## Endogenous peptides in human newly diagnosed glioblastoma tumor core surgical aspirate fluid (<10 kDa fraction)

During glioblastoma surgery, a Cavitron Ultrasonic Surgical Aspirator (CUSA) breaks up tumor tissue with ultrasound and suctions it away together with irrigation fluid. This fluid was collected from the tumor core of newly diagnosed, IDH-wild-type glioblastomas and pooled across patients. The fraction that passed a 10 kDa filter was analysed without enzymatic digestion, so each entry is a precursor protein represented by naturally occurring peptides, fragments or small intact proteins.

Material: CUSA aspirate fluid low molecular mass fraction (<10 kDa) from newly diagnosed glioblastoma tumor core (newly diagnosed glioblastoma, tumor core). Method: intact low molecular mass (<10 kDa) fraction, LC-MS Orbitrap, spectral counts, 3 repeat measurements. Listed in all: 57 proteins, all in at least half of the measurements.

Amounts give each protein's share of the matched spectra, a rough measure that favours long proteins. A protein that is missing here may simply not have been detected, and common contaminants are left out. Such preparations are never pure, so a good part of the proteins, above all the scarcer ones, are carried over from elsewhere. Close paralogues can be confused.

symbol	share (%)	found in	annotated in
HBB	28	3/3	
GFAP	12	3/3	cytoplasm
HBA1	6.9	3/3	
H1-4	6.1	3/3	nucleus and chromosome
VIM	4.7	3/3	cytoplasm and cytoskeleton
MBP	4.3	3/3	myelin membrane and nucleus
MARCKS	3.5	3/3	cell membrane and cytoplasm
FGA	3	3/3	secreted
TMSB4X	2.9	3/3	cytoplasm and cytoskeleton
TUBA1A	2.1	3/3	cytoplasm and cytoskeleton
ACTB	2.1	3/3	cytoplasm and cytoskeleton
GAPDH	1.9	3/3	cytoplasm and cytosol
HMGN2	1.4	3/3	nucleus and cytoplasm
DPYSL2	1.1	3/3	cytoplasm and cytosol
ANXA1	1.1	3/3	nucleus and cytoplasm
MIF	1	3/3	secreted and cytoplasm
TUBB	0.97	3/3	cytoplasm and cytoskeleton
H1-5	0.86	3/3	nucleus and chromosome
APOA1	0.81	3/3	secreted
GYPA	0.69	3/3	cell membrane
TTR	0.65	3/3	secreted and cytoplasm
TMSB10	0.64	3/3	cytoplasm and cytoskeleton
SPP1	0.61	3/3	secreted
CD44	0.6	3/3	cell membrane and cell projection
AQP4	0.58	3/3	cell membrane and basolateral cell membrane
BLVRB	0.58	3/3	cytoplasm
H1-2	0.57	3/3	nucleus and chromosome
STMN1	0.51	3/3	cytoplasm and cytoskeleton
APOC3	0.51	3/3	secreted
EEF1A1	0.46	3/3	cytoplasm and nucleus
ALB	0.4	3/3	secreted
PARK7	0.4	3/3	cell membrane and cytoplasm
GAP43	0.4	3/3	cell membrane and cell projection
MAP4	0.4	3/3	cytoplasm and cytoskeleton
MAP1B	0.35	3/3	cytoplasm and cytoskeleton
MAPK1IP1L	0.35	3/3	
PGK1	0.35	3/3	cytoplasm and cytosol
HMGN3	0.3	2/3	nucleus
HNRNPA2B1	0.29	3/3	nucleus and nucleoplasm
RPL19	0.29	3/3	cytoplasm
H2BC26	0.29	3/3	nucleus and chromosome
C3	0.29	3/3	secreted and cell surface
H1-0	0.29	3/3	nucleus and chromosome
PKM	0.29	3/3	cytoplasm and nucleus
TUBB2A	0.27	2/3	cytoplasm and cytoskeleton
SARNP	0.24	3/3	nucleus
GYPC	0.23	3/3	cell membrane
SLC1A3	0.23	3/3	cell membrane
H1-3	0.23	3/3	nucleus and chromosome
RPL29	0.17	3/3	cytoplasm
CD99	0.17	3/3	membrane
GLUL	0.17	3/3	cytoplasm and cytosol
ANK1	0.17	3/3	cytoplasm and cytoskeleton
NEFM	0.17	3/3	cytoplasm and cytoskeleton
HP1BP3	0.17	2/3	nucleus and chromosome
ACTG1	0.16	2/3	cytoplasm and cytoskeleton
RPL6	0.16	2/3	cytoplasm and cytosol

Hemoglobin fragments lead the list, and erythrocyte glycophorins A and C are also present, reflecting the blood that surgical aspirate inevitably carries. Peptides from the intermediate filaments GFAP and vimentin rank next to the hemoglobins, consistent with glial tumor tissue, and fragments of osteopontin (SPP1) and CD44 are also detected. Values are each precursor's share of the peptide spectra, which depends on how readily it is cleaved and detected, so they are not a measure of protein abundance in the tumor. The three replicates are repeat LC-MS runs of one pool from four patients.